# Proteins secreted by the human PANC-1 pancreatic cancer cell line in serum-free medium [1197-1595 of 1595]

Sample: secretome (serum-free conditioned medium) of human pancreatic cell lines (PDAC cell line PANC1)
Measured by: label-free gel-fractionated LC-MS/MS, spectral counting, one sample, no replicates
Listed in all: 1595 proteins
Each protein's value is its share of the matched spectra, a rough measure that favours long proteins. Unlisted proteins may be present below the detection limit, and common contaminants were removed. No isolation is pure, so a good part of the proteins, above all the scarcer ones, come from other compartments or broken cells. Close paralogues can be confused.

Symbol	Abundance (ppm)	Known location
RPL10/RPL10L	130	cytoplasm
CRYZL1	130	early endosome
PRDX2	130	cytoplasm
FAM20B	130	Golgi
JAG1/JAG2	130	membrane and cell membrane
HAGH	130	mitochondrion and cytoplasm
NUCKS1	130	nucleus and chromosome
ANXA11	130	cytoplasm and melanosome
CRTAP	130	secreted and extracellular space
TMEM106B	130	late endosome membrane and lysosome
PPP1CB	130	cytoplasm and nucleus
TNFAIP2	130	
SSRP1	130	nucleus and nucleolus
AIP	130	cytoplasm
ARMT1	130	
SEC31A	130	cytoplasm and cytoplasmic vesicle
ITGB5	130	cell membrane
EIF5B	130	cytoplasm
GSTT1	130	cytoplasm
NIF3L1/SOHLH2/CCDC169	130	cytoplasm and nucleus
ISG15	130	cytoplasm and secreted
ERP44	130	endoplasmic reticulum
IGF2	110	secreted
EWSR1	110	nucleus and cytoplasm
ALPG	110	cell membrane
RPS20	110	cytoplasm
CADM1	110	cell membrane and synapse
PGM2	110	cytoplasm and cytosol
NDST1/NDST4/NDST3	110	Golgi
RPL18A	110	cytoplasm
MB	110	cytoplasm and sarcoplasm
NR2C2AP	110	nucleus
F10	110	secreted
PSME3	110	nucleus and cytoplasm
CUL3	110	nucleus and Golgi
CD63	110	cell membrane and lysosome
EVA1B	110	membrane
STX4	110	cell membrane and cell projection
FUCA1	110	lysosome
EIF1AX	110	cytoplasm
NTN4	110	secreted and extracellular space
EML2	110	cytoplasm and cytoskeleton
EIF3H	110	cytoplasm
PRKAR2A	110	cytoplasm and cell membrane
PLSCR1	110	cell membrane and nucleus
APEH	110	cytoplasm
MARS1	110	cytoplasm and cytosol
MESD	110	endoplasmic reticulum
COPZ1	110	cytoplasm and Golgi
PCNP	110	nucleus
STX7	110	early endosome membrane
P4HA1	110	endoplasmic reticulum
TP53BP1	110	nucleus and chromosome
DDX6	110	cytoplasm and p-body
BTF3L4	110	
LAP3	110	cytoplasm
ARSA	110	endoplasmic reticulum and lysosome
NAA15	110	cytoplasm and nucleus
Mgu	110	cytoplasm and cytosol
PTP4A2	110	cell membrane and early endosome
CFI	110	secreted and extracellular space
RPS27	110	cytoplasm and nucleus
B4GALT5/B4GALT6	110	Golgi
SNAPIN	110	membrane and cytoplasm
AKT2	110	cytoplasm and nucleus
CANX	110	endoplasmic reticulum and mitochondrion
AP1B1	110	Golgi and cytoplasmic vesicle
RPS17	110	cytoplasm and nucleus
HNRNPDL	110	nucleus and cytoplasm
GALC	110	lysosome
SUPT16H	110	nucleus and chromosome
PRPF19	110	nucleus and nucleoplasm
FAHD1	110	mitochondrion and cytoplasm
ECM1	110	secreted and extracellular space
TOLLIP	110	cytoplasm and endosome
PCDHGC3	110	cell membrane
PAIP1	110	cytoplasm
SIRPA/SIRPB1/SIRPG	110	membrane
SRP14	110	cytoplasm
CBX1	110	nucleus
DNAJC3	110	endoplasmic reticulum
EPDR1	110	lysosome and secreted
USP7	110	nucleus and cytoplasm
MGAT5/CCDC126	110	Golgi and secreted
SNRPF	110	cytoplasm and cytosol
AVP/OXT	110	secreted
IFI30	110	secreted and lysosome
SQSTM1	110	cytoplasmic vesicle and autophagosome
MIX23	110	
SRP9	110	cytoplasm
FARSB	110	cytoplasm
ATP6V1C1/ATP6V1C2	110	cytoplasmic vesicle and secretory vesicle
MANEA	110	Golgi
AIDA	110	
CHP1	110	nucleus and cytoplasm
HEBP1	110	cytoplasm
LRBA	110	cell membrane and endoplasmic reticulum
CTSV	110	lysosome
SEC23B	110	cytoplasmic vesicle and copii-coated vesicle membrane
CROCC	110	cytoplasm and cytoskeleton
NAE1	110	cell membrane
ROR1/ROR2	110	membrane and cell projection
KIRREL1	110	cell membrane
TM9SF4	110	membrane and Golgi
PFDN6	110	
PLXNA3	110	cell membrane
APRT	110	cytoplasm
RPS14	110	cytoplasm and nucleus
SLC1A4	110	membrane and melanosome
ENDOD1	110	secreted
TOR1B	110	endoplasmic reticulum and nucleus
PHLDA2	110	cytoplasm and membrane
MITD1	110	late endosome membrane and midbody
RPS15A	110	cytoplasm and nucleus
RAB13	110	cell membrane and cytoplasmic vesicle membrane
LANCL1	110	cytoplasm and cell membrane
LUM	110	secreted and extracellular space
SHROOM3	110	cell junction and adherens junction
ECHDC1	110	cytoplasm and cytosol
LIN7C/LIN7A/LIN7B	110	cell membrane and basolateral cell membrane
CKAP5	110	cytoplasm and cytoskeleton
SEC13	110	cytoplasmic vesicle and copii-coated vesicle membrane
ENSA/ARPP19	110	cytoplasm
TUBA1C	110	cytoplasm and cytoskeleton
CELSR1	110	cell membrane
PITPNB	110	Golgi and endoplasmic reticulum
OSCAR	110	secreted and cell membrane
DUT	110	nucleus and mitochondrion
ITM2B	110	Golgi and cell membrane
MRTO4	110	nucleus and nucleolus
TMPO	110	nucleus and cytoplasm
ACTL6A/ACTL6B	110	nucleus
ACY1	110	cytoplasm
CBFB	110	nucleus
HDDC2	110	
COPS7B	110	cytoplasm and nucleus
KPNA2	110	cytoplasm and nucleus
FHL1	110	cytoplasm and nucleus
PGRMC1	110	microsome membrane and smooth endoplasmic reticulum membrane
RPS19	110	cytoplasm and nucleus
GBP4/GBP7	110	Golgi and cytoplasm
PPP1R14B	110	cytoplasm
CD82	110	cell membrane and cytoplasmic vesicle
SNRPA1	110	nucleus
EIF4A2	110	
VASP	110	cytoplasm and cytoskeleton
DOCK1	110	cytoplasm and membrane
TBCD	110	cell junction and tight junction
TRIP10	110	cytoplasm and cytoskeleton
PMM2	110	cytoplasm
PLS1	110	cytoplasm and cell projection
GCLC	110	
NMT1/NMT2	110	cytoplasm and cytosol
IGFBP6	110	secreted
NANS	110	
PRKACA	110	cytoplasm and cell membrane
ABCC4	110	basolateral cell membrane and apical cell membrane
TSNAX	110	cytoplasm and perinuclear region
PGLYRP2	110	secreted and membrane
TMSB4X	110	cytoplasm and cytoskeleton
TRAPPC3	110	Golgi and endoplasmic reticulum
NAGA	110	lysosome
VNN2	110	cell membrane
DCTN3	110	cytoplasm and cytoskeleton
RPL26	110	cytoplasm
PSMD7	110	
ATP2B1/ATP2B3	110	cell membrane and basolateral cell membrane
LSM6	110	cytoplasm and nucleus
ZFPL1	110	Golgi
VPS26A	110	cytoplasm and endosome membrane
CHGB	110	secreted
CPQ	110	endoplasmic reticulum and Golgi
CAP2	110	cell membrane
ATP1B1	110	cell membrane and apical cell membrane
B3GALT6	110	Golgi
GNA13	110	cell membrane and melanosome
EIF1/EIF1B	110	cytoplasm
LRRFIP1/LRRFIP2	110	nucleus and cytoplasm
PEAR1	110	cell membrane and cell projection
COLGALT1	110	endoplasmic reticulum
DLD	110	mitochondrion and nucleus
SORD	110	mitochondrion and cell projection
TUBA1A/TUBA3E	110	cytoplasm and cytoskeleton
PAPPA	110	secreted
AGL	110	cytoplasm
KNTC1	110	cytoplasm and nucleus
SZRD1	79	
SLC26A2	79	cell membrane and apical cell membrane
RPS26/RPS26P11	79	cytoplasm and cytosol
MIF4GD	79	cytoplasm and nucleus
VAMP8	79	lysosome and early endosome membrane
UFM1	79	nucleus and cytoplasm
NPC1	79	late endosome membrane and lysosome
BST1	79	cell membrane
TIMM50	79	mitochondrion and nucleus
OCLN	79	cell membrane and cell junction
RECK	79	cell membrane
ZBTB8OS	79	
RAB8A	79	cell membrane and Golgi
TNFRSF1A	79	cell membrane and Golgi
UNC5C	79	cell membrane and cell surface
FSIP2	79	
WBP2	79	cytoplasm and nucleus
IGF1R	79	cell membrane
RP2	79	cell membrane and cell projection
IFT25	79	cell projection and cilium
NF1	79	nucleus and nucleolus
CD99L2	79	cell membrane and cell junction
TXNDC9	79	cytoplasm and nucleus
POLE3	79	nucleus
PSMG3	79	
ENY2	79	nucleus and nucleoplasm
IL1RAP	79	cell membrane and secreted
SDC1	79	membrane and secreted
KIAA1549	79	membrane and cell projection
NOTCH1	79	cell membrane and late endosome membrane
SLC38A2	79	cell membrane
RPL23	79	cytoplasm
LRRC20	79	
STXBP3	79	cytoplasm and cytosol
LGALS7	79	cytoplasm and nucleus
VPS37B	79	late endosome membrane
LIPA	79	lysosome
TUBB8	79	cytoplasm and cytoskeleton
CD70	79	cell membrane
RPL31	79	cytoplasm
JAM3	79	cell membrane and cell junction
KRAS	79	cell membrane and endomembrane system
ARPC5L	79	cytoplasm and cytoskeleton
BPNT2	79	Golgi
PTK2	79	cell junction and focal adhesion
FURIN	79	Golgi and cell membrane
RHOB	79	late endosome membrane and cell membrane
PFDN4	79	nucleus and cytoplasm
ADAMTS15	79	secreted and extracellular space
KIAA0319L	79	cytoplasmic granule membrane and Golgi
ARL2	79	mitochondrion and cytoplasm
PLP2	79	membrane
TTYH3	79	cell membrane
TAF15	79	nucleus and cytoplasm
YES1	79	cell membrane and cytoplasm
CHLSN	79	secreted
UBE2D3	79	cell membrane and endosome membrane
COPS8	79	cytoplasm and nucleus
CACHD1	79	membrane
MST1/MST1L	79	secreted
TRA2A	79	nucleus
HSPA9	79	mitochondrion and nucleus
AP2A1	79	cell membrane and membrane
UBA6	79	
DCXR	79	membrane
SOD2	79	mitochondrion
ANXA3	79	
VPS36	79	cytoplasm and endosome
TXLNA	79	
TJP1	79	cell membrane and cell junction
PURA	79	nucleus
VNN1	79	cell membrane
SF3B1	79	nucleus
GLB1	79	lysosome and cytoplasm
NT5C2	79	cytoplasm and cytosol
NAPA/NAPB	79	cell membrane
REXO2	79	mitochondrion and cytoplasm
MMP1	79	secreted and extracellular space
TIPRL	79	cytoplasm
PURB/PURG	79	nucleus
COPS6	79	nucleus and cytoplasm
DDX21/DDX50	79	nucleus and nucleolus
SF3A3	79	nucleus
RPL28	79	cytoplasm
FN3KRP	79	
YARS1	79	cytoplasm and nucleus
DKC1	79	nucleus and nucleolus
DLG1/DLG4	79	cell membrane and basolateral cell membrane
PGP	79	
NME3	79	mitochondrion and cytoplasm
ROCK1	79	cytoplasm and cytoskeleton
STAT1	79	cytoplasm and nucleus
SHBG	79	secreted
CDC42BPB	79	cytoplasm and cell membrane
ABR	79	cell projection and dendritic spine
MAP2K1	79	cytoplasm and cytoskeleton
CIAPIN1	79	cytoplasm and nucleus
SUGT1	79	cytoplasm and nucleus
PLCG1	79	cell projection and lamellipodium
MTREX	79	nucleus and nucleoplasm
PPID	79	cytoplasm and nucleus
NONO	79	nucleus and nucleolus
ENO2	79	cytoplasm and cell membrane
ADK	79	nucleus and cytoplasm
MCM6	79	nucleus and chromosome
SPINT1	79	secreted and cytoplasm
BZW1	79	
ASS1	79	cytoplasm and cytosol
PSMD13	79	
IGFBP3	79	secreted and nucleus
SUPT6H	79	nucleus
SWAP70	79	cytoplasm and cell membrane
SCFD1	79	cytoplasm and endoplasmic reticulum
EIF2A	79	
COMT	79	cytoplasm and cell membrane
PITPNA	79	cytoplasm and nucleus
PSMD3	79	
MYO6	79	Golgi and nucleus
EIF3D	79	cytoplasm
HRG	79	secreted
ACOT7/ACOT7L	79	cytoplasm and cytosol
PLCB3	79	cytoplasm and membrane
FLII	79	nucleus and cytoplasm
ERAP2	79	endoplasmic reticulum
DHX15	79	nucleus and nucleolus
CTH	79	cytoplasm
CACNA2D1	79	membrane and cell membrane
AP1M1	79	Golgi and cytoplasmic vesicle
HNRNPUL2	79	nucleus
DCHS1	79	cell membrane
RPS9	79	cytoplasm and nucleus
PRMT5	79	cytoplasm and nucleus
C11orf54	79	nucleus and cytoplasm
COPS5	79	cytoplasm and cytosol
USP5/USP13	79	cytoplasm and stress granule
EPS8L2	79	cytoplasm and cell projection
EPCAM	79	lateral cell membrane and cell junction
NUDT16	79	nucleus and nucleoplasm
RPL27A	79	cytoplasm
PRSS22	79	secreted
C11orf68	79	
IAH1	79	
NUDT2	79	
BTF3	79	cytoplasm and nucleus
SF1	79	nucleus
IST1	79	cytoplasmic vesicle and cytoplasm
SCPEP1	79	secreted
MEMO1	79	
DNAJA1	79	membrane and cytoplasm
GABARAPL2	79	cytoplasmic vesicle and autophagosome
LSM4	79	nucleus
LAMA3	79	secreted and extracellular space
ARL8A	79	late endosome membrane and lysosome
RHEB	79	endomembrane system and lysosome
RPL32	79	cytoplasm
NCR3LG1	79	cell membrane
POLR2E	79	nucleus and nucleolus
ARF4	79	Golgi and membrane
MOB4	79	cytoplasm and perinuclear region
RPL14	79	cytoplasm
LGALS8	79	cytoplasmic vesicle and cytoplasm
DIABLO	79	mitochondrion and cytoplasm
CHMP4A	79	cytoplasmic vesicle membrane and late endosome membrane
MELTF	79	cell membrane
QPRT	79	
RPL34	79	cytoplasm and cytosol
ATOX1	79	
ALYREF	79	nucleus and cytoplasm
BID	79	cytoplasm and mitochondrion
CSNK2B	79	nucleus
UBE2H	79	
SSBP1	79	mitochondrion
LSM2	79	nucleus
H2AC14/H2AC12/H2AJ/…	79	nucleus and chromosome
TRA2B	79	nucleus
DAZAP1	79	cytoplasm and nucleus
SRSF7	79	nucleus and cytoplasm
LHPP	79	cytoplasm and nucleus
OPA1	79	mitochondrion
HNRNPA0	79	nucleus
SRSF9	79	nucleus
PICALM	79	cell membrane and membrane
VAPB	79	endoplasmic reticulum
IL6ST	79	cell membrane and secreted
SRC/FYN/LCK	79	cell membrane and mitochondrion
THYN1	79	nucleus
UCHL5	79	cytoplasm and nucleus
GATD3	79	mitochondrion
PCYT2	79	
AAMDC	79	cytoplasm
MLEC	79	endoplasmic reticulum
EIF4E	79	cytoplasm and p-body
RPL17	79	cytoplasm
S100A2	79	
MYG1	79	nucleus and nucleoplasm
RPL35A	79	cytoplasm
NUDCD1	79	cytoplasm and nucleus
ATP1B3	79	apical cell membrane and basolateral cell membrane
GALNT1	79	Golgi and secreted
CCS	79	cytoplasm
PPP6C	79	mitochondrion and cytoplasm
PLA2G15	79	lysosome and secreted
RAB31	79	Golgi and early endosome
TIAL1	79	nucleus and cytoplasm
TNS3/TNS2	79	cell junction and focal adhesion
EPN1/EPN3	79	cytoplasm and cell membrane
CCDC124	79	cytoplasm and cytoskeleton
PCOLCE2	79	secreted
UBAP2L	79	nucleus and chromosome
GALM	79	cytoplasm
RPL11	79	nucleus and nucleolus
PFDN1	79	
RAP2C	79	cytoplasm and recycling endosome membrane